== BG:DS00797.2, Glucose-6-phosphate 1-epimerase, Drosophila melanogaster [X2JAD3] ==

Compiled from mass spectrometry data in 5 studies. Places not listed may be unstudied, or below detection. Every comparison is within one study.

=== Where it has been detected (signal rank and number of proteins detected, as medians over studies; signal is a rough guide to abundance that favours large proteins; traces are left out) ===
• prepupa  #1300 of 6900 (1 study)
• midgut  #1200 of 2400 (1 study)
• larva  #1900 of 5000 (1 study)
• head  #3000 of 5800 (2 studies, 2600 to 3300)
• testis  #3400 of 5700 (1 study)